Mus musculus Gm3776 (Glutathione S-transferase)

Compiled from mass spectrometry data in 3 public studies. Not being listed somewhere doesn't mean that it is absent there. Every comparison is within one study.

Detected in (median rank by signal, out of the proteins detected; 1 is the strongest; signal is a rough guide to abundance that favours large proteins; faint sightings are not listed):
  kidney glomerulus — no. 520 of 8800 (1 study)
  intestine — no. 2400 of 8000 (1 study)

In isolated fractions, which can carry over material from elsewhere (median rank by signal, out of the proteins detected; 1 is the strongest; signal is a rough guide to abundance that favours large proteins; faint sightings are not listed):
  intestinal organoids, mitochondria — no. 27 of 2700 (1 study)